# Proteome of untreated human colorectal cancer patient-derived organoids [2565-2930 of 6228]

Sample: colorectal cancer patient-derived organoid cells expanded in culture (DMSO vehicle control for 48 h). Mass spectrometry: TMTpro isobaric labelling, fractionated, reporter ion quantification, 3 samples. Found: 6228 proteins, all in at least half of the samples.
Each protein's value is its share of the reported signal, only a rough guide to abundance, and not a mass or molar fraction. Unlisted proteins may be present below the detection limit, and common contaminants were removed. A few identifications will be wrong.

Rank	Gene	Name	Abundance (ppm)
2565	TEX264	Testis-expressed protein 264	93
2566	ZNF703	Zinc finger protein 703	93
2567	THOC5	THO complex subunit 5	93
2568	ATG9A	Autophagy-related protein 9A	93
2569	GRWD1	Glutamate-rich WD repeat-containing protein 1	93
2570	STAG1	Cohesin subunit SA-1	92
2571	MIA2	Melanoma inhibitory activity protein 2	92
2572	MRPS30	Large ribosomal subunit protein mL65	92
2573	ARPC1A	Actin-related protein 2/3 complex subunit 1A	92
2574	RPS26	Small ribosomal subunit protein eS26	92
2575	DST	Dystonin	92
2576	ATP6V1F	V-type proton ATPase subunit F	92
2577	COPE	Coatomer subunit epsilon	92
2578	SQSTM1	Sequestosome-1	92
2579	DTX3L	E3 ubiquitin-protein ligase DTX3L	92
2580	MECP2	Methyl-CpG-binding protein 2	92
2581	CSTB	Cystatin-B	92
2582	TRIP4	Activating signal cointegrator 1	92
2583	NOA1	Nitric oxide-associated protein 1	92
2584	HPCAL1	Hippocalcin-like protein 1	92
2585	KYAT3	Kynurenine--oxoglutarate transaminase 3	92
2586	LAMA5	Laminin subunit alpha-5	92
2587	PDCD6	Programmed cell death protein 6	92
2588	VAMP8	Vesicle-associated membrane protein 8	92
2589	VKORC1L1	Vitamin K epoxide reductase complex subunit 1-like protein 1	92
2590	CAPN7	Calpain-7	92
2591	STX12	Syntaxin-12	92
2592	NUP58	Nucleoporin p58/p45	92
2593	INTS3	Integrator complex subunit 3	91
2594	GALNS	N-acetylgalactosamine-6-sulfatase	91
2595	PSMA4	Proteasome subunit alpha type-4	91
2596	RPLP1	Large ribosomal subunit protein P1	91
2597	NPC2	NPC intracellular cholesterol transporter 2	91
2598	MICU1	Calcium uptake protein 1, mitochondrial	91
2599	AGPAT5	1-acyl-sn-glycerol-3-phosphate acyltransferase epsilon	91
2600	MIEN1	Migration and invasion enhancer 1	91
2601	POLR1B	DNA-directed RNA polymerase I subunit RPA2	91
2602	GNL2	Nucleolar GTP-binding protein 2	91
2603	ABHD17C	Alpha/beta hydrolase domain-containing protein 17C	91
2604	SCAMP3	Secretory carrier-associated membrane protein 3	91
2605	BRCC3	Lys-63-specific deubiquitinase BRCC36	91
2606	FARP1	FERM, ARHGEF and pleckstrin domain-containing protein 1	91
2607	FMN1	Formin-1	91
2608	ZMYM4	Zinc finger MYM-type protein 4	91
2609	VAV2	Guanine nucleotide exchange factor VAV2	91
2610	SGSH	N-sulphoglucosamine sulphohydrolase	91
2611	CDK5RAP1	Mitochondrial tRNA methylthiotransferase CDK5RAP1	91
2612	WNK2	Serine/threonine-protein kinase WNK2	91
2613	ANKFY1	Rabankyrin-5	91
2614	VPS45	Vacuolar protein sorting-associated protein 45	91
2615	ZWILCH	Protein zwilch homolog	91
2616	PCYT1A	Choline-phosphate cytidylyltransferase A	91
2617	PRPSAP2	Phosphoribosyl pyrophosphate synthase-associated protein 2	91
2618	SCYL2	SCY1-like protein 2	90
2619	CST3	Cystatin-C	90
2620	GTF3C3	General transcription factor 3C polypeptide 3	90
2621	LSG1	Large subunit GTPase 1 homolog	90
2622	VAMP7	Vesicle-associated membrane protein 7	90
2623	LARP4	La-related protein 4	90
2624	CALML4	Calmodulin-like protein 4	90
2625	SEC24B	Protein transport protein Sec24B	90
2626	MIX23	Protein MIX23	90
2627	DCTN3	Dynactin subunit 3	90
2628	APTX	Aprataxin	90
2629	ASH2L	Set1/Ash2 histone methyltransferase complex subunit ASH2	90
2630	PTER	N-acetyltaurine hydrolase	90
2631	METTL3	N(6)-adenosine-methyltransferase catalytic subunit METTL3	90
2632	BROX	BRO1 domain-containing protein BROX	90
2633	PXN	Paxillin	90
2634	ERAL1	GTPase Era, mitochondrial	89
2635	PLBD2	Putative phospholipase B-like 2	89
2636	PSPH	Phosphoserine phosphatase	89
2637	ZNF326	DBIRD complex subunit ZNF326	89
2638	ARHGEF5	Rho guanine nucleotide exchange factor 5	89
2639	SLC7A1	High affinity cationic amino acid transporter 1	89
2640	INTS13	Integrator complex subunit 13	89
2641	SERPINE2	Glia-derived nexin	89
2642	RIGI	Antiviral innate immune response receptor RIG-I	89
2643	PHF6	PHD finger protein 6	89
2644	COMMD8	COMM domain-containing protein 8	89
2645	BRD2	Bromodomain-containing protein 2	89
2646	HEPH	Hephaestin	89
2647	SMG5	Nonsense-mediated mRNA decay factor SMG5	89
2648	PHF5A	PHD finger-like domain-containing protein 5A	89
2649	UBE3C	Ubiquitin-protein ligase E3C	89
2650	TUBGCP3	Gamma-tubulin complex component 3	89
2651	MRPL30	Large ribosomal subunit protein uL30m	88
2652	SLC12A7	Solute carrier family 12 member 7	88
2653	SPCS2	Signal peptidase complex subunit 2	88
2654	FGD3	FYVE, RhoGEF and PH domain-containing protein 3	88
2655	CISD1	CDGSH iron-sulfur domain-containing protein 1	88
2656	COMMD6	COMM domain-containing protein 6	88
2657	REXO4	RNA exonuclease 4	88
2658	SEPTIN10	Septin-10	88
2659	RPP38	Ribonuclease P protein subunit p38	88
2660	NRBP1	Nuclear receptor-binding protein	88
2661	EIF4H	Eukaryotic translation initiation factor 4H	87
2662	NDUFA2	NADH dehydrogenase [ubiquinone] 1 alpha subcomplex subunit 2	87
2663	LEMD2	LEM domain-containing protein 2	87
2664	PLEKHA7	Pleckstrin homology domain-containing family A member 7	87
2665	GNA11	Guanine nucleotide-binding protein subunit alpha-11	87
2666	TOR1AIP1	Torsin-1A-interacting protein 1	87
2667	SMNDC1	Survival of motor neuron-related-splicing factor 30	87
2668	PDRG1	p53 and DNA damage-regulated protein 1	87
2669	SEC11A	Signal peptidase complex catalytic subunit SEC11A	87
2670	RAB5B	Ras-related protein Rab-5B	87
2671	WDR46	WD repeat-containing protein 46	87
2672	BCL2L1	Bcl-2-like protein 1	87
2673	SCARB1	Scavenger receptor class B member 1	87
2674	TAF7	Transcription initiation factor TFIID subunit 7	87
2675	SF3B5	Splicing factor 3B subunit 5	87
2676	DRAP1	Dr1-associated corepressor	87
2677	ERCC2	General transcription and DNA repair factor IIH helicase subunit XPD	87
2678	CD46	Membrane cofactor protein	87
2679	TBCD	Tubulin-specific chaperone D	87
2680	NHSL3	NHS-like protein 3	87
2681	ADAM10	Disintegrin and metalloproteinase domain-containing protein 10	87
2682	YBX3	Y-box-binding protein 3	87
2683	ACYP1	Acylphosphatase-1	87
2684	NECAP1	Adaptin ear-binding coat-associated protein 1	87
2685	MRPL55	Large ribosomal subunit protein mL55	87
2686	NAGK	N-acetyl-D-glucosamine kinase	87
2687	LAMC2	Laminin subunit gamma-2	86
2688	NPEPL1	Probable aminopeptidase NPEPL1	86
2689	USP11	Ubiquitin carboxyl-terminal hydrolase 11	86
2690	SESN2	Sestrin-2	86
2691	DCPS	m7GpppX diphosphatase	86
2692	WDR89	WD repeat-containing protein 89	86
2693	LAS1L	Ribosomal biogenesis protein LAS1L	86
2694	UFSP2	Ufm1-specific protease 2	86
2695	CHD7	Chromodomain-helicase-DNA-binding protein 7	86
2696	OGFOD1	Prolyl 3-hydroxylase OGFOD1	86
2697	HIF1AN	Hypoxia-inducible factor 1-alpha inhibitor	86
2698	POLB	DNA polymerase beta	86
2699	PGRMC2	Membrane-associated progesterone receptor component 2	86
2700	RPF1	Ribosome production factor 1	86
2701	GNAI2	Guanine nucleotide-binding protein G(i) subunit alpha-2	86
2702	PAF1	RNA polymerase II-associated factor 1 homolog	86
2703	CETN3	Centrin-3	86
2704	RPTOR	Regulatory-associated protein of mTOR	86
2705	RFC1	Replication factor C subunit 1	86
2706	NELFE	Negative elongation factor E	86
2707	LY75	Lymphocyte antigen 75	86
2708	UBE4B	Ubiquitin conjugation factor E4 B	86
2709	NMRAL1	NmrA-like family domain-containing protein 1	86
2710	ELAC2	Zinc phosphodiesterase ELAC protein 2	86
2711	NUP188	Nucleoporin NUP188	86
2712	ATOX1	Copper transport protein ATOX1	86
2713	NDUFA7	NADH dehydrogenase [ubiquinone] 1 alpha subcomplex subunit 7	86
2714	LSM14A	Protein LSM14 homolog A	86
2715	STRIP1	Striatin-interacting protein 1	85
2716	ABT1	Activator of basal transcription 1	85
2717	PURA	Transcriptional activator protein Pur-alpha	85
2718	ACAP2	Arf-GAP with coiled-coil, ANK repeat and PH domain-containing protein 2	85
2719	UBXN1	UBX domain-containing protein 1	85
2720	TFB2M	Dimethyladenosine transferase 2, mitochondrial	85
2721	SIAE	Sialate O-acetylesterase	85
2722	SLC25A20	Mitochondrial carnitine/acylcarnitine carrier protein	85
2723	JPH1	Junctophilin-1	85
2724	WASF2	Actin-binding protein WASF2	85
2725	RFC2	Replication factor C subunit 2	85
2726	DCP1A	mRNA-decapping enzyme 1A	85
2727	PIR	Pirin	85
2728	WLS	Protein wntless homolog	85
2729	ARL3	ADP-ribosylation factor-like protein 3	85
2730	PPIL4	Peptidyl-prolyl cis-trans isomerase-like 4	85
2731	NVL	Nuclear valosin-containing protein-like	85
2732	UTP25	U3 small nucleolar RNA-associated protein 25 homolog	85
2733	ENSA	Alpha-endosulfine	85
2734	EDC3	Enhancer of mRNA-decapping protein 3	85
2735	MMS19	MMS19 nucleotide excision repair protein homolog	85
2736	OSBPL2	Oxysterol-binding protein-related protein 2	85
2737	GFM2	Ribosome-releasing factor 2, mitochondrial	85
2738	CTSH	Pro-cathepsin H	84
2739	ASDURF	ASNSD1 upstream open reading frame protein	84
2740	PLEKHA1	Pleckstrin homology domain-containing family A member 1	84
2741	PATJ	InaD-like protein	84
2742	MCAT	Malonyl-CoA-acyl carrier protein transacylase, mitochondrial	84
2743	HCCS	Holocytochrome c-type synthase	84
2744	PMVK	Phosphomevalonate kinase	84
2745	MTIF3	Translation initiation factor IF-3, mitochondrial	84
2746	ARMT1	Damage-control phosphatase ARMT1	84
2747	UAP1	UDP-N-acetylhexosamine pyrophosphorylase	84
2748	TSPO	Translocator protein	84
2749	DOP1B	Protein DOP1B	84
2750	COQ5	2-methoxy-6-polyprenyl-1,4-benzoquinol methylase, mitochondrial	84
2751	ST14	Suppressor of tumorigenicity 14 protein	84
2752	IFRD1	Interferon-related developmental regulator 1	84
2753	MYCBP	c-Myc-binding protein	84
2754	STX4	Syntaxin-4	84
2755	NUDT16	U8 snoRNA-decapping enzyme	84
2756	CD44	CD44 antigen	84
2757	MAP3K20	Mitogen-activated protein kinase kinase kinase 20	84
2758	AKR7A3	Aldo-keto reductase family 7 member A3	84
2759	BABAM2	BRISC and BRCA1-A complex member 2	84
2760	DHX29	ATP-dependent RNA helicase DHX29	84
2761	NFU1	NFU1 iron-sulfur cluster scaffold homolog, mitochondrial	84
2762	RABGGTB	Geranylgeranyl transferase type-2 subunit beta	84
2763	CLIC4	Chloride intracellular channel protein 4	83
2764	ARL6IP4	ADP-ribosylation factor-like protein 6-interacting protein 4	83
2765	KLC4	Kinesin light chain 4	83
2766	RPA3	Replication protein A 14 kDa subunit	83
2767	TAOK3	Serine/threonine-protein kinase TAO3	83
2768	NUFIP2	FMR1-interacting protein NUFIP2	83
2769	POLE3	DNA polymerase epsilon subunit 3	83
2770	SLC4A1AP	Kanadaptin	83
2771	SPATS2L	SPATS2-like protein	83
2772	DNAJC10	DnaJ homolog subfamily C member 10	83
2773	GPAT4	Glycerol-3-phosphate acyltransferase 4	83
2774	CD2BP2	CD2 antigen cytoplasmic tail-binding protein 2	83
2775	RIPK1	Receptor-interacting serine/threonine-protein kinase 1	83
2776	PIGO	GPI ethanolamine phosphate transferase 3, catalytic subunit	83
2777	BRD4	Bromodomain-containing protein 4	83
2778	RPL7L1	Ribosomal protein uL30-like	83
2779	PSMB5	Proteasome subunit beta type-5	83
2780	STARD10	START domain-containing protein 10	83
2781	PPFIBP2	Liprin-beta-2	83
2782	H3-3A	Histone H3.3	83
2783	THNSL1	Threonine synthase-like 1	83
2784	MICU2	Calcium uptake protein 2, mitochondrial	83
2785	GNPNAT1	Glucosamine 6-phosphate N-acetyltransferase	83
2786	DFFA	DNA fragmentation factor subunit alpha	83
2787	SCRN1	Secernin-1	82
2788	MRPL43	Large ribosomal subunit protein mL43	82
2789	EXOSC2	Exosome complex component RRP4	82
2790	NDUFAB1	Acyl carrier protein, mitochondrial	82
2791	CYC1	Cytochrome c1, heme protein, mitochondrial	82
2792	AGMAT	Guanidino acid hydrolase, mitochondrial	82
2793	CDKAL1	Threonylcarbamoyladenosine tRNA methylthiotransferase	82
2794	EPDR1	Mammalian ependymin-related protein 1	82
2795	RBBP5	Retinoblastoma-binding protein 5	82
2796	DDX51	ATP-dependent RNA helicase DDX51	82
2797	LSM6	U6 snRNA-associated Sm-like protein LSm6	82
2798	PCF11	Pre-mRNA cleavage complex 2 protein Pcf11	82
2799	PTRH2	Peptidyl-tRNA hydrolase 2, mitochondrial	82
2800	KIF16B	Kinesin-like protein KIF16B	82
2801	FMR1	Fragile X messenger ribonucleoprotein 1	82
2802	BCAR1	Breast cancer anti-estrogen resistance protein 1	82
2803	MED16	Mediator of RNA polymerase II transcription subunit 16	82
2804	PRRC1	Protein PRRC1	82
2805	MICAL3	[F-actin]-monooxygenase MICAL3	82
2806	PPP6R1	Serine/threonine-protein phosphatase 6 regulatory subunit 1	82
2807	LRRC57	Leucine-rich repeat-containing protein 57	82
2808	SLC2A1	Solute carrier family 2, facilitated glucose transporter member 1	82
2809	MRPS10	Small ribosomal subunit protein uS10m	82
2810	MAP2K3	Dual specificity mitogen-activated protein kinase kinase 3	82
2811	PPP1R13L	RelA-associated inhibitor	82
2812	SEPTIN8	Septin-8	81
2813	CDK2	Cyclin-dependent kinase 2	81
2814	PLD3	5'-3' exonuclease PLD3	81
2815	DDX28	Probable ATP-dependent RNA helicase DDX28	81
2816	NDRG1	Protein NDRG1	81
2817	LRCH1	Leucine-rich repeat and calponin homology domain-containing protein 1	81
2818	PDXK	Pyridoxal kinase	81
2819	GPD1	Glycerol-3-phosphate dehydrogenase [NAD(+)], cytoplasmic	81
2820	APOO	MICOS complex subunit MIC26	81
2821	MAP1S	Microtubule-associated protein 1S	81
2822	CNP	2',3'-cyclic-nucleotide 3'-phosphodiesterase	81
2823	URI1	Unconventional prefoldin RPB5 interactor 1	81
2824	SLC16A3	Monocarboxylate transporter 4	81
2825	DDX55	ATP-dependent RNA helicase DDX55	81
2826	ERBB2	Receptor tyrosine-protein kinase erbB-2	81
2827	SMPD4	Sphingomyelin phosphodiesterase 4	81
2828	CD59	CD59 glycoprotein	81
2829	FBXO22	F-box only protein 22	81
2830	RNPS1	RNA-binding protein with serine-rich domain 1	81
2831	FAM111B	Serine protease FAM111B	81
2832	RAB25	Ras-related protein Rab-25	80
2833	HACL1	2-hydroxyacyl-CoA lyase 1	80
2834	ANKS4B	Ankyrin repeat and SAM domain-containing protein 4B	80
2835	ELP4	Elongator complex protein 4	80
2836	MFN2	Mitofusin-2	80
2837	GINS4	DNA replication complex GINS protein SLD5	80
2838	NEBL	Nebulette	80
2839	SHPK	Sedoheptulokinase	80
2840	TPM1	Tropomyosin alpha-1 chain	80
2841	PURB	Transcriptional regulator protein Pur-beta	80
2842	CNN3	Calponin-3	80
2843	TMED4	Transmembrane emp24 domain-containing protein 4	80
2844	TRMT6	tRNA (adenine(58)-N(1))-methyltransferase non-catalytic subunit TRM6	80
2845	DHTKD1	2-oxoadipate dehydrogenase complex component E1	80
2846	ZNF318	Zinc finger protein 318	80
2847	GALNT5	Polypeptide N-acetylgalactosaminyltransferase 5	80
2848	RRP1	Ribosomal RNA processing protein 1 homolog A	80
2849	RALA	Ras-related protein Ral-A	80
2850	DUS3L	tRNA-dihydrouridine(47) synthase [NAD(P)(+)]-like	80
2851	SAP130	Histone deacetylase complex subunit SAP130	80
2852	SYVN1	E3 ubiquitin-protein ligase synoviolin	80
2853	FCGRT	IgG receptor FcRn large subunit p51	80
2854	LANCL2	LanC-like protein 2	80
2855	LSR	Lipolysis-stimulated lipoprotein receptor	80
2856	PDCL3	Phosducin-like protein 3	80
2857	GPATCH4	G patch domain-containing protein 4	80
2858	RPL32	Large ribosomal subunit protein eL32	79
2859	MMGT1	ER membrane protein complex subunit 5	79
2860	SMARCD2	SWI/SNF-related matrix-associated actin-dependent regulator of chromatin subfamily D member 2	79
2861	MRPS17	Small ribosomal subunit protein uS17m	79
2862	RABEP2	Rab GTPase-binding effector protein 2	79
2863	CSRP1	Cysteine and glycine-rich protein 1	79
2864	NDUFA6	NADH dehydrogenase [ubiquinone] 1 alpha subcomplex subunit 6	79
2865	BCAM	Basal cell adhesion molecule	79
2866	PAXBP1	PAX3- and PAX7-binding protein 1	79
2867	TMEM205	Transmembrane protein 205	79
2868	PLOD1	Procollagen-lysine,2-oxoglutarate 5-dioxygenase 1	79
2869	ERAP2	Endoplasmic reticulum aminopeptidase 2	79
2870	FRG1	Protein FRG1	79
2871	IRF2BP2	Interferon regulatory factor 2-binding protein 2	79
2872	PRKAR1A	cAMP-dependent protein kinase type I-alpha regulatory subunit	79
2873	RTCA	RNA 3'-terminal phosphate cyclase	78
2874	TTC1	Tetratricopeptide repeat protein 1	78
2875	CNOT2	CCR4-NOT transcription complex subunit 2	78
2876	PPAN	Suppressor of SWI4 1 homolog	78
2877	MED27	Mediator of RNA polymerase II transcription subunit 27	78
2878	USP8	Ubiquitin carboxyl-terminal hydrolase 8	78
2879	GUF1	Translation factor GUF1, mitochondrial	78
2880	ENAH	Protein enabled homolog	78
2881	PPP2R5A	Serine/threonine-protein phosphatase 2A 56 kDa regulatory subunit alpha isoform	78
2882	TOR1AIP2	Torsin-1A-interacting protein 2	78
2883	CCNA2	Cyclin-A2	78
2884	IRGQ	Immunity-related GTPase family Q protein	78
2885	MAPRE3	Microtubule-associated protein RP/EB family member 3	78
2886	NF2	Merlin	78
2887	IFT81	Intraflagellar transport protein 81 homolog	78
2888	TMED5	Transmembrane emp24 domain-containing protein 5	78
2889	CYB5R1	NADH-cytochrome b5 reductase 1	78
2890	MOB1B	MOB kinase activator 1B	78
2891	RWDD1	RWD domain-containing protein 1	78
2892	KIAA1671	Uncharacterized protein KIAA1671	78
2893	TRIM16	Tripartite motif-containing protein 16	78
2894	PELP1	Proline-, glutamic acid- and leucine-rich protein 1	78
2895	PSMB9	Proteasome subunit beta type-9	78
2896	USP36	Ubiquitin carboxyl-terminal hydrolase 36	78
2897	AKAP13	A-kinase anchor protein 13	78
2898	AASDHPPT	L-aminoadipate-semialdehyde dehydrogenase-phosphopantetheinyl transferase	78
2899	ANO1	Anoctamin-1	77
2900	CASP8	Caspase-8	77
2901	ATP5ME	ATP synthase F(0) complex subunit e, mitochondrial	77
2902	IKBKG	NF-kappa-B essential modulator	77
2903	HELZ2	3'-5' exoribonuclease HELZ2	77
2904	KAT8	Histone acetyltransferase KAT8	77
2905	TMEM209	Transmembrane protein 209	77
2906	AZGP1	Zinc-alpha-2-glycoprotein	77
2907	RAB3B	Ras-related protein Rab-3B	77
2908	MAP3K4	Mitogen-activated protein kinase kinase kinase 4	77
2909	VTA1	Vacuolar protein sorting-associated protein VTA1 homolog	77
2910	ARL6IP5	PRA1 family protein 3	77
2911	PSME3IP1	PSME3-interacting protein	77
2912	SPINT1	Kunitz-type protease inhibitor 1	77
2913	RPP30	Ribonuclease P protein subunit p30	77
2914	BTAF1	TATA-binding protein-associated factor 172	77
2915	PLCG1	1-phosphatidylinositol 4,5-bisphosphate phosphodiesterase gamma-1	77
2916	CCDC91	Coiled-coil domain-containing protein 91	77
2917	ASCC2	Activating signal cointegrator 1 complex subunit 2	77
2918	GCLM	Glutamate--cysteine ligase regulatory subunit	77
2919	REPS1	RalBP1-associated Eps domain-containing protein 1	76
2920	PQBP1	Polyglutamine-binding protein 1	76
2921	PRPF38B	Pre-mRNA-splicing factor 38B	76
2922	YJU2	Splicing factor YJU2	76
2923	NSMCE3	Non-structural maintenance of chromosomes element 3 homolog	76
2924	PALM3	Paralemmin-3	76
2925	FADS2	Acyl-CoA 6-desaturase	76
2926	SMAP	Small acidic protein	76
2927	AKR1C3	Aldo-keto reductase family 1 member C3	76
2928	AGFG1	Arf-GAP domain and FG repeat-containing protein 1	76
2929	DCK	Deoxycytidine kinase	76
2930	SCO2	Protein SCO2 homolog, mitochondrial	76